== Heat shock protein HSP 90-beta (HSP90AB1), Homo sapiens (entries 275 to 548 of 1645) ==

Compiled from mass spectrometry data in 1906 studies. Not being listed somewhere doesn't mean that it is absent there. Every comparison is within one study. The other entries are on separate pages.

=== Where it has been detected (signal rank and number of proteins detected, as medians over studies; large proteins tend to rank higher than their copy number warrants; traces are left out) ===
  thymus — #16 of 3100 (1 study)
  HEK293T cells (Homo sapiens with Severe acute respiratory syndrome coronavirus 2) — #21 of 5200 (1 study)
  MO3.13 cells — #13 of 2000 (3 studies, 10 to 40)
  A549-hACE2 cells — #24 of 6700 (1 study)
  H292 cells — #12 of 1700 (1 study)
  RPE1 cells — #16 of 3000 (6 studies, 11 to 42)
  cerebral organoids — #23 of 6100 (7 studies, 5 to 270)
  low-grade serous ovarian carcinoma cell lines — #22 of 5500 (1 study)
  glioma stem cells — #25 of 7000 (3 studies, 13 to 54)
  SK-HEP-1 cells — #18 of 3600 (1 study)
  bronchial epithelial cells (Homo sapiens with Severe acute respiratory syndrome-related coronavirus) — #22 of 5400 (1 study)
  Ishikawa cells — #22 of 5400 (2 studies, 3 to 41)
  dentate gyrus — #21 of 4900 (1 study)
  astrocytes — #19 of 4000 (3 studies, 13 to 86)
  SW1463 cells — #28 of 8600 (1 study)
  A549-ACE2 cells (Homo sapiens with Severe acute respiratory syndrome-related coronavirus) — #23 of 5700 (1 study)
  A549-ACE2 cells — #23 of 5700 (3 studies, 4 to 610)
  HFF-1 cells (Homo sapiens with Human betaherpesvirus 5) — #22 of 5100 (1 study)
  lung microvascular endothelial cells — #21 of 4600 (1 study)
  bronchial epithelial cells — #23 of 5500 (1 study)
  limbal epithelial stem cells — #20 of 4100 (1 study)
  enteroids — #25 of 6300 (1 study)
  cortical plate — #16 of 2600 (1 study)
  low-density neutrophils — #18 of 3200 (1 study)
  HepAD38 cells — #21 of 4400 (1 study)
  Merkel cell carcinoma xenograft tumor (Homo sapiens with Mus musculus) — #33 of 11000 (1 study)
  H4 cells — #23 of 5100 (1 study)
  SeAx cells — #19 of 3500 (1 study)
  WM-266-4 cells — #16 of 2500 (1 study)
  lymphoblastoid cells — #20 of 3600 (2 studies, 13 to 26)
  HMEC-1 cells — #19 of 3300 (1 study)
  ABC-1 cells — #19 of 3300 (1 study)
  Caki-2 cells — #10 of 910 (1 study)
  OE33 cells — #22 of 4600 (2 studies, 5 to 40)
  HPNE cells — #18 of 2600 (2 studies, 15 to 20)
  HaCaT cells (Homo sapiens with Human alphaherpesvirus 1) — #26 of 5800 (1 study)
  iPSC-derived podocytes — #20 of 3400 (1 study)
  WPMY-1 cells — #19 of 3100 (1 study)
  CHLA-266 cells — #18 of 2700 (1 study)
  peripheral blood leukocytes — #22 of 4100 (1 study)
  3D bone model — #20 of 3300 (1 study)
  LNCaP-abl cells — #15 of 1900 (1 study)
  gastric cancer cell lines — #30 of 7500 (1 study)
  Huh7 cells (Homo sapiens with SARS coronavirus) — #28 of 6500 (1 study)
  dental pulp stem cells — #23 of 4400 (1 study)
  SNU-387 cells — #28 of 6300 (2 studies, 22 to 34)
  HBEC3-KT cells — #24 of 4600 (1 study)
  2102Ep cells — #20 of 3200 (1 study)
  Calu-3 cells (Homo sapiens with Severe acute respiratory syndrome coronavirus 2) — #30 of 7400 (4 studies, 11 to 84)
  iPSC-derived cardioids — #24 of 4600 (1 study)
  fibroblasts (Homo sapiens with human cytomegalovirus) — #29 of 6600 (1 study)
  A549-ACE2 cells (Homo sapiens with Severe acute respiratory syndrome coronavirus 2) — #27 of 5700 (3 studies, 4 to 670)
  Ewing sarcoma cells — #31 of 7300 (1 study)
  BeWo b30 cells — #23 of 4000 (1 study)
  Mast97 cells — #34 of 8700 (1 study)
  OVCAR-8 cells — #24 of 4100 (2 studies, 22 to 25)
  MKN45 cells — #18 of 2400 (1 study)
  luminal progenitor cells — #28 of 5800 (1 study)
  QBI-293 cells — #31 of 7000 (1 study)
  Caco-2 cells — #25 of 4500 (7 studies, 6 to 50)
  HUVEC — #30 of 6300 (6 studies, 13 to 87)
  RD cells (Homo sapiens with Enterovirus A71) — #19 of 2600 (1 study)
  cortical organoids — #26 of 4800 (5 studies, 5 to 83)
  cultured adipocytes — #29 of 6000 (1 study)
  mature monocyte-derived dendritic cells (Homo sapiens with human herpesvirus 1) — #23 of 3800 (1 study)
  BxPC-3 cells — #20 of 2800 (4 studies, 6 to 26)
  KGN cells — #24 of 4100 (3 studies, 19 to 52)
  NCI-H292 cells — #17 of 2000 (1 study)
  lung tumor — #26 of 4700 (5 studies, 15 to 54)
  premotor cortex — #23 of 3700 (1 study)
  LN-18 cells — #18 of 2300 (1 study)
  retinal pigment epithelium — #32 of 7100 (1 study)
  22Rv1 cells — #27 of 5100 (9 studies, middle half 17 to 37)
  SW480 and SW620 cells — #23 of 3700 (1 study)
  keratinocytes — #24 of 4000 (5 studies, 7 to 100)
  renal proximal tubular epithelial cells (Homo sapiens with BK polyomavirus) — #33 of 7500 (1 study)
  A549 cells (Homo sapiens with Influenza A virus) — #32 of 7100 (4 studies, 16 to 41)
  MKN cells — #18 of 2200 (1 study)
  BT40 cells — #26 of 4600 (1 study)
  iPSC-derived microglia — #26 of 4800 (4 studies, 9 to 110)
  MEG-01 cells — #33 of 7300 (2 studies, 22 to 44)
  iPSC-derived neural stem cells — #15 of 1500 (1 study)
  UMRC-2 cells — #19 of 2400 (1 study)
  ovarian carcinoma — #26 of 4400 (1 study)
  iPSC-derived midbrain progenitor cells — #32 of 6700 (1 study)
  HK-2 cells (Homo sapiens with Severe acute respiratory syndrome coronavirus 2) — #26 of 4300 (1 study)
  low-grade serous ovarian cancer cells — #23 of 3400 (1 study)
  DAOY cells — #30 of 5900 (2 studies, 6 to 55)
  T-ALL cells — #28 of 4800 (2 studies, 3 to 52)
  pheochromocytoma cells — #24 of 3600 (1 study)
  NBL-S cells — #25 of 3900 (1 study)
  OMM2.3 cells — #23 of 3300 (1 study)
  A549 cells — #32 of 6200 (30 studies, middle half 18 to 53)
  hepatocyte-like cells — #23 of 3300 (1 study)
  BPH1 cells — #16 of 1600 (1 study)
  renal proximal tubular epithelial cells — #35 of 7500 (1 study)
  SK-N-SH cells (Homo sapiens with West Nile virus) — #23 of 3200 (1 study)
  SNU-475 cells — #13 of 1000 (1 study)
  H1688 cells — #19 of 2200 (1 study)
  MCF10A cells — #24 of 3400 (11 studies, middle half 14 to 66)
  DKFZ-BT40 cells — #31 of 5600 (1 study)
  A375R cells — #31 of 5600 (1 study)
  SK-OV-3 cells — #28 of 4400 (4 studies, 15 to 49)
  A1847 cells — #28 of 4400 (1 study)
  Huh7 cells (Homo sapiens with MERS coronavirus) — #35 of 6900 (1 study)
  THP-1 macrophages (Homo sapiens with Vaccinia virus) — #36 of 7200 (1 study)
  SK-N-SH cells (Homo sapiens with Japanese encephalitis virus) — #24 of 3200 (1 study)
  adrenal gland — #34 of 6300 (3 studies, 23 to 170)
  tumor — #34 of 6200 (1 study)
  HFF-1 cells — #30 of 4700 (4 studies, 22 to 52)
  maternal-fetal contact region — #15 of 1200 (1 study)
  T-REx-293 cells — #36 of 7100 (2 studies, 18 to 55)
  HEK293 Flp-In cells — #40 of 8400 (1 study)
  hTERT-BJ-5ta fibroblasts — #21 of 2300 (1 study)
  mature monocyte-derived dendritic cells (Homo sapiens with human herpesvirus 2) — #27 of 3800 (1 study)
  coronary artery endothelial cells — #28 of 3900 (4 studies, 13 to 39)
  colorectal cancer organoids — #30 of 4600 (4 studies, 12 to 140)
  PL45 cells — #22 of 2500 (1 study)
  C3A cells — #26 of 3400 (1 study)
  Caki-1 cells — #18 of 1700 (2 studies, 11 to 26)
  OSU-CLL cells — #13 of 840 (1 study)
  prostate cancer organoids — #38 of 7100 (1 study)
  pancreatic duct-like organoids — #32 of 5200 (2 studies, 12 to 53)
  SK-MEL-239 cells — #31 of 4700 (1 study)
  SKOV3-IP1 cells — #36 of 6300 (1 study)
  mature monocyte-derived dendritic cells — #28 of 3800 (1 study)
  pancreatic neuroendocrine neoplasm — #38 of 7000 (1 study)
  ARPE-19 cells — #37 of 6600 (2 studies, 32 to 42)
  meibomian gland carcinoma cells — #28 of 3800 (1 study)
  HPAC cells — #30 of 4300 (2 studies, 21 to 39)
  H1792 cells — #25 of 2900 (1 study)
  RCC4 cells — #37 of 6300 (1 study)
  melanoma — #40 of 7300 (3 studies, 7 to 110)
  HSMM-C3 cells — #30 of 4100 (1 study)
  SK-N-SH cells — #27 of 3300 (1 study)
  chronic lymphocytic leukemia cells — #29 of 3800 (3 studies, 23 to 440)
  MAST109 cells — #44 of 8700 (1 study)
  SNU-C5 cells (Homo sapiens with Escherichia coli) — #45 of 9100 (1 study)
  pancreatic cancer cell lines — #28 of 3500 (1 study)
  HPDE cells — #24 of 2500 (1 study)
  CuFi-5 cells — #29 of 3700 (1 study)
  lung adenocarcinoma cells — #36 of 5600 (3 studies, 28 to 37)
  monocyte-derived mature dendritic cells (Homo sapiens with Human alphaherpesvirus 1) — #30 of 3900 (1 study)
  trophoblast stem cells — #32 of 4400 (1 study)
  hTERT RPE-1 cells — #41 of 7100 (3 studies, 12 to 130)
  HK-2 cells — #33 of 4600 (2 studies, 12 to 54)
  HFE cells — #20 of 1700 (1 study)
  intestinal organoids — #17 of 1200 (2 studies, 5 to 29)
  SNU-C5 cells — #44 of 8000 (1 study)
  T2 cells — #34 of 4700 (1 study)
  cancer cell lines — #42 of 6900 (2 studies, 13 to 70)
  SUIT-2 cells — #25 of 2500 (1 study)
  HMC3 cells — #45 of 8100 (2 studies, 4 to 86)
  cultured breast cell line — #42 of 6900 (1 study)
  transplanted colon organoids — #35 of 4700 (1 study)
  oral squamous cell carcinoma — #35 of 4600 (1 study)
  colon organoids — #30 of 3300 (3 studies, 27 to 37)
  gastric tumor tissue — #20 of 1500 (1 study)
  urothelial cells (Homo sapiens with BK polyomavirus) — #45 of 7500 (1 study)
  urothelial cells — #45 of 7500 (1 study)
  differentiated SH-SY5Y cells — #19 of 1300 (1 study)
  MSTO-211H spheroids — #10 of 360 (1 study)
  ovarian tumor — #45 of 7300 (3 studies, 15 to 80)
  Huh7 cells (Homo sapiens with Severe acute respiratory syndrome coronavirus 2) — #40 of 5900 (2 studies, 34 to 47)
  SNU-423 cells — #43 of 6600 (1 study)
  naive T cells — #39 of 5400 (1 study)
  PANC-1 and stellate cell co-culture — #25 of 2200 (1 study)
  A549 cells (Homo sapiens with Influenza B virus) — #39 of 5300 (1 study)
  oral squamous cell carcinoma tissue — #22 of 1700 (1 study)
  BT-549 cells — #41 of 5900 (4 studies, 22 to 89)
  Calu-3 cells — #46 of 7400 (2 studies, 28 to 65)
  gingival fibroblasts (Homo sapiens with Human alphaherpesvirus 1) — #39 of 5200 (1 study)
  Huh7 xenograft tumor (Homo sapiens with Mus musculus) — #36 of 4400 (1 study)
  HCC38 cells — #17 of 960 (1 study)
  myoblasts — #28 of 2700 (2 studies, 21 to 36)
  memory T cells — #41 of 5500 (1 study)
  podocytes — #28 of 2700 (2 studies, 10 to 47)
  iPSC-derived cortical neurons — #41 of 5500 (2 studies, 30 to 52)
  HGEK-16 gingival keratinocytes (Homo sapiens with Aggregatibacter aphrophilus with Aggregatibacter actinomycetemcomitans) — #32 of 3300 (1 study)
  KCNR cells — #52 of 8700 (1 study)
  iPSC-derived skeletal muscle cells — #19 of 1200 (1 study)
  OVCAR-3 cells — #48 of 7300 (3 studies, 12 to 150)
  bone marrow mesenchymal progenitor cells — #33 of 3500 (1 study)
  Tig120 fibroblasts — #33 of 3500 (1 study)
  monocyte-derived mature dendritic cells (Homo sapiens with Human alphaherpesvirus 2) — #35 of 3900 (1 study)
  HCCLM3 cells — #43 of 5800 (1 study)
  HFF-1 cells (Homo sapiens with Monkeypox virus) — #31 of 3000 (1 study)
  PNT1A cells — #41 of 5300 (1 study)
  iPSC-derived macrophages — #38 of 4500 (4 studies, 11 to 78)
  colon goblet cells — #47 of 6800 (1 study)
  HGEK-16 gingival keratinocytes (Homo sapiens with Aggregatibacter actinomycetemcomitans) — #33 of 3300 (1 study)
  A549 cells (Homo sapiens with Simian adenovirus Y25 with Severe acute respiratory syndrome coronavirus 2) — #46 of 6400 (1 study)
  monocyte-derived mature dendritic cells — #36 of 3900 (1 study)
  glioblastoma cells — #41 of 5000 (6 studies, 10 to 370)
  iPSC-derived cardiomyocytes — #40 of 4600 (8 studies, middle half 20 to 68)
  BJ fibroblasts — #29 of 2500 (1 study)
  colorectal adenoma — #42 of 5200 (2 studies, 22 to 63)
  endothelial colony forming cells — #54 of 8300 (1 study)
  pelvis bone marrow — #44 of 5500 (1 study)
  RH36 cells — #39 of 4300 (1 study)
  SCaBER cells — #44 of 5400 (1 study)
  liver sinusoidal endothelial cells — #50 of 6800 (1 study)
  AC16 cells (Homo sapiens with Severe acute respiratory syndrome coronavirus 2) — #40 of 4400 (1 study)
  SupT1 cells — #29 of 2300 (1 study)
  bone marrow stromal stem cells — #37 of 3700 (1 study)
  iPSC-derived midbrain dopaminergic neurons — #50 of 6800 (2 studies, 46 to 55)
  Hs 766T cells — #32 of 2700 (1 study)
  pancreatic islets — #42 of 4700 (3 studies, 24 to 66)
  NCI-H1568 cells — #52 of 7200 (1 study)
  coronary artery smooth muscle cells — #37 of 3600 (2 studies, 33 to 41)
  WI-38 cells — #31 of 2500 (1 study)
  gastric tumor tissue immune cells — #25 of 1600 (1 study)
  iPSC-derived neural stem cells (Homo sapiens with Dengue virus) — #24 of 1500 (1 study)
  CD4+ T cells — #45 of 5200 (4 studies, 22 to 68)
  patient-derived tumoroids — #51 of 6600 (1 study)
  A549 cells (Homo sapiens with Severe acute respiratory syndrome coronavirus 2) — #40 of 4100 (4 studies, 19 to 66)
  myoblasts (Homo sapiens with Zika virus) — #36 of 3300 (1 study)
  HFFF2 cells (Homo sapiens with Human betaherpesvirus 5) — #52 of 6800 (1 study)
  HFFF-TERT fibroblasts (Homo sapiens with Human betaherpesvirus 5) — #53 of 7000 (2 studies, 44 to 62)
  temporal lobe — #39 of 3800 (1 study)
  vertebra bone marrow — #47 of 5400 (1 study)
  BT12 cells — #31 of 2400 (1 study)
  MRC-5 cells — #38 of 3500 (3 studies, 15 to 38)
  HGEK-16 gingival keratinocytes (Homo sapiens with Aggregatibacter aphrophilus) — #37 of 3300 (1 study)
  mesenchymal stem cells — #45 of 4800 (4 studies, 26 to 220)
  HSC-6 cells — #37 of 3200 (1 study)
  786-O cells — #22 of 1100 (2 studies, 12 to 31)
  cardiac organoids — #48 of 5200 (2 studies, 21 to 74)
  C-28/I2 cells — #41 of 3800 (1 study)
  HGEK-16 gingival keratinocytes — #37 of 3100 (1 study)
  CHME3 cells — #41 of 3800 (1 study)
  MKL-1 cells (Homo sapiens with Merkel cell polyomavirus) — #42 of 3900 (1 study)
  NUGC cells — #32 of 2200 (1 study)
  SK-N-SH cells (Homo sapiens with Severe acute respiratory syndrome coronavirus 2) — #46 of 4600 (1 study)
  iPSC-derived astrocytes — #56 of 6800 (4 studies, 18 to 94)
  frontal lobe — #37 of 3000 (1 study)
  KM12 cells — #50 of 5500 (2 studies, 28 to 73)
  DKFZ-BT66 cells — #52 of 5700 (1 study)
  patient-derived glioblastoma cells — #44 of 4100 (1 study)
  telencephalic organoids — #53 of 5900 (1 study)
  pericytes (Homo sapiens with Human immunodeficiency virus 1 with Severe acute respiratory syndrome coronavirus 2) — #56 of 6500 (1 study)
  intrahepatic cholangiocarcinoma cell lines — #36 of 2700 (1 study)
  iPSC-derived neural stem cells (Homo sapiens with Zika virus) — #27 of 1500 (1 study)
  Huh7 cells (Homo sapiens with Zika virus) — #30 of 1800 (1 study)
  aortic endothelial cells — #56 of 6100 (2 studies, 23 to 88)
  kidney organoids — #44 of 3800 (2 studies, 19 to 69)
  VL-17A cells — #56 of 6100 (1 study)
  nasal epithelium ALI culture — #47 of 4300 (1 study)
  peripheral blood leukemia cells — #54 of 5600 (3 studies, 24 to 72)
  hippocampal graft (Homo sapiens with Mus musculus) — #63 of 7600 (1 study)
  HaCaT cells — #35 of 2300 (10 studies, middle half 18 to 52)
  OKF6/TERT1 cells — #47 of 4100 (1 study)
  pericytes (Homo sapiens with Severe acute respiratory syndrome coronavirus 2) — #59 of 6500 (1 study)
  intermediate monocytes — #47 of 4100 (1 study)
  HPAF-II cells — #46 of 3800 (2 studies, 40 to 51)
  LN-229 cells — #34 of 2000 (2 studies, 11 to 56)
  tumor-associated macrophages — #52 of 4700 (2 studies, 51 to 52)
  AMO-1 cells — #48 of 3900 (2 studies, 39 to 56)
  endometrial stromal cells — #27 of 1300 (1 study)
  HFFF-TERT fibroblasts — #63 of 6900 (2 studies, 48 to 78)
  U1 cells (Homo sapiens with Human immunodeficiency virus 1) — #61 of 6400 (1 study)
  nasal epithelium ALI culture (Homo sapiens with Severe acute respiratory syndrome coronavirus 2) — #50 of 4300 (1 study)
  HFFF-TERT fibroblasts (Homo sapiens with Vaccinia virus) — #64 of 6900 (2 studies, 46 to 82)
  induced hepatocytes — #59 of 5900 (1 study)
  SCC-25 cells — #44 of 3300 (1 study)
  brain organoids (Homo sapiens with Oropouche virus) — #56 of 5200 (1 study)
  adipose-derived stem cells — #43 of 3100 (1 study)
  thyroid gland — #49 of 4000 (3 studies, 27 to 69)
  1BR3-hTERT cells — #67 of 7400 (1 study)
  brain endothelial cells — #72 of 8500 (1 study)
  skin fibroblasts — #51 of 4300 (8 studies, middle half 38 to 76)
  sperm — #40 of 2600 (9 studies, middle half 18 to 170)
  Hep3B2.1-7 cells — #64 of 6600 (1 study)
  CFPAC-1 cells — #38 of 2300 (1 study)